## Mus musculus Frataxin, mitochondrial (Fxn)

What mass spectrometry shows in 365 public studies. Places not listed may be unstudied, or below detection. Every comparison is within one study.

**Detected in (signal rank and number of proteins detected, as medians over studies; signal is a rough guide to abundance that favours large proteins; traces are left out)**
hepatoma cells	#470 of 8600 (1 study)
orthotopic ovarian tumor	#200 of 930 (1 study)
astrocytes	#750 of 6200 (1 study)
right ventricle	#700 of 4800 (4 studies, 630 to 1100)
left ventricle	#740 of 4800 (5 studies, 560 to 1200)
Hepa 1-6 cells	#950 of 6100 (2 studies, 780 to 1100)
lung adenocarcinoma cells	#920 of 5500 (1 study)
full-grown oocytes	#840 of 4200 (1 study)
MIN6 cells	#1000 of 5600 (2 studies, 920 to 1100)
mini-oocytes	#1100 of 6000 (1 study)
heart	#920 of 3800 (28 studies, middle half 750 to 1400)
pancreatic cancer cells	#1300 of 7100 (1 study)
kidney tubules	#1400 of 6100 (2 studies, 1300 to 1400)
hepatocytes	#1300 of 5300 (4 studies, 420 to 4000)
heart left ventricle	#1000 of 2900 (5 studies, 810 to 2800)
neuroblastoma tumor	#1800 of 8200 (2 studies, 1000 to 2600)
sperm	#1300 of 4200 (3 studies, 560 to 2200)
heart infarct border zone	#1100 of 2900 (1 study)
soleus muscle	#1400 of 4200 (7 studies, 480 to 2900)
femur	#1700 of 6200 (1 study)
rectus femoris muscle	#1100 of 2700 (1 study)
gastrocnemius muscle	#1400 of 3800 (4 studies, 1100 to 1400)
thymus	#2000 of 7800 (3 studies, 1600 to 3600)
left atrium	#1700 of 5500 (1 study)
tibialis anterior muscle	#1000 of 1900 (2 studies, 900 to 1100)
brown adipose tissue	#1600 of 4600 (5 studies, 1000 to 2700)
preCFU-E bone marrow progenitors	#1600 of 4400 (1 study)
Ba/F3 cells	#1700 of 4900 (3 studies, 1600 to 2100)
quadriceps muscle	#1400 of 3100 (3 studies, 910 to 1400)
renal proximal tubule cells	#1100 of 2000 (1 study)
reticulocytes	#1200 of 2500 (1 study)
right atrium	#1800 of 5500 (1 study)
kidney glomerulus	#2300 of 8800 (1 study)
mast cells	#2000 of 6600 (1 study)
skeletal muscle	#1500 of 3500 (12 studies, middle half 1300 to 1900)
extensor digitorum longus muscle	#1500 of 3400 (2 studies, 1100 to 1800)
liver	#1800 of 5200 (63 studies, middle half 1400 to 2500)
kidney	#1900 of 5700 (17 studies, middle half 1600 to 2400)
oocytes	#1800 of 4800 (2 studies, 1500 to 2200)
cardiomyocytes	#1200 of 1800 (3 studies, 460 to 1300)
BMA3.1A7 cells	#2000 of 5500 (1 study)
skeletal muscle fibers	#1200 of 1800 (1 study)
pancreatic epithelial cells	#2000 of 5400 (1 study)
pre-B cells	#1500 of 3100 (1 study)
pelvis	#2100 of 6100 (1 study)
spinal cord	#2300 of 6900 (1 study)
Hoxb8 progenitor cells	#1900 of 4800 (1 study)
forearm bone	#2200 of 6400 (1 study)
Hoxb8-derived macrophages	#2000 of 5100 (2 studies, 1600 to 2400)
Pfa1 cells	#1800 of 4100 (1 study)
preMegE bone marrow progenitors	#1800 of 4200 (1 study)
pancreatic islets	#2500 of 7200 (4 studies, 1100 to 5700)
spleen	#2600 of 7800 (8 studies, middle half 2200 to 3100)
oocytes and preimplantation embryos	#1500 of 2600 (1 study)
pluripotent stem cells	#2500 of 7000 (1 study)
morula	#2000 of 4300 (2 studies, 970 to 3000)
muscle	#1800 of 3500 (1 study)
hypothalamus	#2400 of 6300 (5 studies, 2000 to 3300)
diaphragm	#2500 of 6100 (1 study)
colon epithelial cells	#2500 of 5800 (4 studies, 1900 to 4100)
intestine	#2900 of 7800 (2 studies, 2400 to 3400)
KPK cells	#2000 of 3700 (1 study)
LM3 cells	#2500 of 5800 (1 study)
T cells	#2600 of 6100 (3 studies, 2600 to 3500)
cortex	#2400 of 5400 (2 studies, 2000 to 2900)
spleen T cells	#1900 of 3300 (1 study)
embryonic stem cells	#2300 of 4900 (13 studies, middle half 2100 to 3500)
cerebral cortex	#2700 of 6600 (7 studies, 2200 to 4500)
neocortex	#2400 of 5100 (1 study)
bone marrow	#3000 of 7600 (2 studies, 2100 to 3800)
ovary	#2900 of 6900 (2 studies, 2300 to 3500)
bone marrow pro/pre-B cells	#2300 of 4200 (1 study)
KP-1 cells	#2100 of 3600 (1 study)
cerebellum	#2800 of 6300 (6 studies, 2100 to 4500)
activated splenocytes	#2500 of 5000 (1 study)
neural stem cells	#2800 of 6200 (2 studies, 2100 to 3600)
nucleus accumbens	#2600 of 5400 (1 study)
calvaria	#2400 of 4600 (1 study)
lung tumor	#2700 of 5500 (1 study)
Hoxb8-derived neutrophils	#2300 of 3900 (1 study)
hippocampus	#2900 of 6500 (11 studies, middle half 2500 to 3700)
pancreas	#3100 of 7400 (2 studies, 1800 to 4400)
CGR8 cells	#2900 of 6000 (1 study)
dentate gyrus granule cell layer	#2300 of 3700 (1 study)
round spermatids	#3100 of 7000 (1 study)
CD8+ T cells	#3200 of 7100 (7 studies, 2100 to 4800)
cortical cultures	#2500 of 4200 (1 study)
bone marrow inflammatory monocytes	#3100 of 6700 (1 study)
microglia	#3100 of 6300 (3 studies, 2400 to 3400)
immortalized bone marrow-derived macrophages	#2900 of 5700 (2 studies, 2400 to 3500)
MutuDC cells	#3100 of 6400 (1 study)
skin fibroblasts	#2800 of 5400 (1 study)
cortical cultures (Mus musculus with Human alphaherpesvirus 1)	#2500 of 4100 (1 study)
colon epithelium (Mus musculus with Citrobacter rodentium)	#3100 of 6300 (1 study)
cardiac outflow tract	#3100 of 6200 (1 study)
colon	#3700 of 8800 (3 studies, 3300 to 4000)
BV-2 cells	#3100 of 6200 (3 studies, 1200 to 4300)
RAW264.7 cells	#2800 of 4900 (3 studies, 1500 to 3600)
B16-F10 cells	#3500 of 7400 (1 study)
retina	#2800 of 4600 (4 studies, 2600 to 2900)
large intestine	#3500 of 7300 (1 study)
brain	#3300 of 6300 (18 studies, middle half 2700 to 3700)
hippocampal CA pyramidal cell layer	#2500 of 3800 (1 study)
reprogrammed hepatocytes	#2600 of 3800 (1 study)
retinal progenitor cells	#2900 of 4700 (1 study)
small intestine	#3500 of 6900 (1 study)
cultured hippocampal neurons	#2800 of 4400 (1 study)
IMG microglial cells	#3700 of 7700 (2 studies, 3500 to 4000)
epididymal white adipose tissue	#3400 of 6200 (3 studies, 3100 to 4000)
cortical neurons	#3500 of 6500 (4 studies, 2000 to 5200)
striatum	#3400 of 6100 (4 studies, 3000 to 4400)
adipose tissue	#3500 of 6500 (1 study)
jejunum	#3800 of 7600 (2 studies, 2400 to 5200)
primary myoblasts	#3100 of 5000 (2 studies, 2300 to 4000)
cytotoxic T cells	#3400 of 6000 (3 studies, 3300 to 3900)
bEnd.3 cells	#3300 of 5600 (1 study)
subcutaneous white adipose tissue	#3800 of 7100 (2 studies, 3500 to 4000)
aorta	#2900 of 4200 (2 studies, 2500 to 3300)
fibroblasts	#4000 of 7900 (1 study)
CD4+ T cells	#3700 of 6600 (6 studies, 3100 to 4900)
stomach	#4000 of 7700 (2 studies, 3500 to 4600)
blood progenitor cells	#4200 of 8300 (1 study)
lung	#3700 of 6500 (8 studies, middle half 3200 to 4000)
NIH-3T3 cells	#3800 of 6800 (3 studies, 2700 to 4400)
gonadal adipose tissue	#3700 of 6400 (1 study)
embryonic fibroblasts	#3900 of 6900 (11 studies, middle half 2800 to 4300)
midbrain	#3400 of 5100 (1 study)
embryo	#3600 of 5700 (1 study)
frontal cortex	#3500 of 5400 (2 studies, 2900 to 4200)
bone marrow-derived macrophages	#3900 of 6300 (3 studies, 3300 to 4100)
hippocampal neurons	#4200 of 7300 (2 studies, 4000 to 4300)
brain endothelial cells	#4200 of 7200 (1 study)
J774A.1 cells	#3900 of 5900 (1 study)
spinal cord stem cell cultures	#4400 of 7700 (1 study)
prefrontal cortex	#4000 of 6300 (2 studies, 3900 to 4100)
dorsal root ganglion	#4500 of 7600 (2 studies, 2600 to 6300)
testis	#4800 of 8400 (3 studies, 4400 to 5700)
Th17 cells	#4200 of 6000 (1 study)
intestinal epithelial cells	#4600 of 7300 (1 study)
γδT17 cells	#4200 of 6100 (1 study)
somites	#4700 of 7500 (1 study)
glomeruli	#5500 of 9700 (1 study)
gonadal white adipocytes	#4900 of 7600 (1 study)
posterior presomitic mesoderm	#4800 of 7400 (1 study)
thalamus	#5400 of 8800 (1 study)
Th2 cells	#4900 of 7100 (1 study)
forebrain	#5200 of 7600 (1 study)
anterior presomitic mesoderm	#5200 of 7500 (1 study)
spinal cord macrophages	#5700 of 8400 (1 study)

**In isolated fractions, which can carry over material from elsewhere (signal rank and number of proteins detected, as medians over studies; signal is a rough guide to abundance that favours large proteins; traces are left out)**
RAW264.7 cells, extracellular vesicles	#200 of 930 (1 study)
primary hepatocytes, culture medium	#360 of 2900 (1 study)
heart, mitochondria	#540 of 2400 (2 studies, 310 to 780)
brown adipose tissue, mitochondria	#1100 of 4300 (1 study)
liver, cytoplasm	#2000 of 6600 (1 study)
bone marrow, membranes	#2300 of 8500 (1 study)

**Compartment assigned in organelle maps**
mitochondrion	liver, E14TG2a cells

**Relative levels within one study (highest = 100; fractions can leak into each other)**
kidney mitochondria 100, liver mitochondria 61, heart mitochondria 26, brown adipose tissue mitochondria 14
right ventricle 100, left ventricle 85, left atrium 48, right atrium 32
kidney 100, lung 49, thymus 29, spleen 16
BV-2 cells 100, microglia 7
heart 100, kidney 46, skeletal muscle 38, liver 32, down to lung 9
dorsal spinal cord 100, sciatic nerve 33, dorsal root ganglion 28
fractions of 4T1 cells: motile vesicles 100, blebbisomes 20, 2800 g pellet 7, large extracellular vesicles 1

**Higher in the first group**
secreted proteins in concentrated culture supernatant of mouse 9091 pancreatic cancer cells | trametinib plus nintedanib (7 days) vs untreated | 1.6× (n=3)
mouse embryonic fibroblasts and early iPSC colonies during reprogramming with Yamanaka factors | CYLD-deficient vs wild-type, day 4 of reprogramming | quantified only in KO day 4 (n=3)
mouse embryonic stem cells (E14TG2a) differentiated towards epiblast-like cells | 48 h of epiblast-like cell induction vs untreated | 1.5× (n=4)
mouse embryonic stem cell-derived gastruloids | 48 h vs 0 h | 1.7× (n=3)
mouse embryonic stem cell-derived gastruloids | 72 h vs 0 h | 1.9× (n=3)
mouse embryonic stem cell-derived gastruloids | 120 h vs 0 h | 1.6× (n=3)
Percoll-purified mitochondria from hearts of mice | Tfam knockout vs control | 1.7× (n=2)
kidney of C57BL/6J mice | 4 weeks vs 1 week of age | 1.9× (n=10)
cultured primary mouse mast cells | IgE and IL-4 vs untreated | 1.7× (n=4)
mouse Pfa1 cells | BSO for 14 h vs untreated, in Txnrd1 knockout cells | 2.8× (n=5)
mouse RAW264.7 macrophage cell line | IFN-γ and LPS (24 h) vs untreated | 10× (n=3, technical repeats)
sorted blood reticulocytes of mice | Ube2h conditional knockout (Vav1-Cre) vs wild type | 1.4× (n=3)
sorted male germ cells from mouse testis | zygotene vs leptotene spermatocytes | 3.8× (n=3)
sorted male germ cells from mouse testis | early pachytene vs zygotene spermatocytes | 3.5× (n=3)
subcutaneous white adipose tissue of male C57BL/6J mice | cold (5 °C) vs thermoneutral (30 °C), 3 weeks | 3.3× (n=5)

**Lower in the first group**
CD19+ B cells sorted from lymph nodes of adult C57BL/6 mice | LPS and IL-4 (24 h) vs naive | 5.7× (n=3)
B cells purified from lymph nodes of adult C57BL/6 mice | anti-CD40 (40 h) vs naive | 1.6× (n=3)
B cells purified from lymph nodes of adult C57BL/6 mice | anti-CD40 + IL-4 (40 h) vs naive | 2.5× (n=3)
B cells purified from lymph nodes of adult C57BL/6 mice | anti-IgM + anti-CD40 + IL-4 (40 h) vs naive | 1.9× (n=3)
B cells purified from lymph nodes of adult C57BL/6 mice | anti-IgM + IL-4 (40 h) vs naive | 2.4× (n=3)
membrane fraction of bone marrow cells from INR leukemic mice co-cultured with bone marrow endothelial cells | Compound 27 Elovl1 inhibitor (7 days) vs vehicle | 1.7× (n=3)
sorted CD45-intermediate B220-intermediate IgM-negative pro- and pre-B cell precursors from bone marrow of mice | leukemia with heterozygous mutant IL7R vs control pro/pre-B cells | 1.8× (n=3)
sorted CD45-intermediate B220-intermediate IgM-negative pro- and pre-B cell precursors from bone marrow of mice | leukemia with homozygous mutant IL7R vs control pro/pre-B cells | 1.8× (n=3)
primary CD4+ T cells from mice transduced with a Foxk1 vector vs primary CD4+ T cells from mice transduced with an empty vector | FOXK1 overexpression vs empty vector, both activated with CD3/CD28 for 24 h | 1.6× (n=4)
primary CD4+ T cells from mice transduced with a Foxk1 vector vs primary CD4+ T cells from mice transduced with an empty vector | FOXK1 overexpression vs empty vector, both activated with CD3/CD28 for 48 h | 2.2× (n=4)
CD8+ T cells from wild-type mice | CD3/CD28 stimulation for 48 h vs not stimulated, Foxk1 knockout | 1.8× (n=4)
in vitro activated cytotoxic T lymphocytes from mouse, maintained in IL-2 | Usp30 knockout vs wild type, IL-2 maintained | 2.3× (n=4)
mouse E14Tg2a embryonic stem cells | 2iL to serum/LIF for 7 days vs 2iL | 1.7× (n=3)
liver of 1-year-old mice | Fbxl4 knockout vs wild type | 1.4× (n=3)
liver of mice | advanced NASH (fibrotic) vs normal | 1.5× (n=8)
pancreas of mice | cerulein-induced acute pancreatitis vs sham | 1.7× (n=6)
sorted male germ cells from mouse testis | early diplotene vs late pachytene spermatocytes | 3.1× (n=3)

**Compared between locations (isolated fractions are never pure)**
extracellular vesicles from mouse 4T1 breast cancer cells | MoVes vs large EVs | 89× higher (n=3)
Mus musculus | cerebellum vs frontal cortex | 1.9× higher (n=8)
Mus musculus | dorsal spinal cord vs dorsal root ganglia | 3.3× higher (n=6)
Mus musculus mitochondria | kidney vs liver | 1.6× higher (n=5)
Mus musculus nuclear extract | kidney vs liver, ZT4 | 5.7× higher (n=3)
Mus musculus nuclear extract | kidney vs liver, ZT7 | 9.1× higher (n=3)
heart tissue of mice | left atrium vs left ventricle | 1.8× lower (n=3)
Mus musculus | Lgr5-high cells vs Lgr5-low cells | 1.7× higher (n=12)
Mus musculus mitochondria | liver vs heart | 2.3× higher (n=5)
Mus musculus | lung vs kidney | 2.4× lower (n=3)
mouse neural stem cells | nucleus vs whole cell input | 1.6× lower (n=4)
heart tissue of mice | right atrium vs right ventricle | 2.6× lower (n=3)
Mus musculus | thymus vs spleen | 1.5× higher (n=3)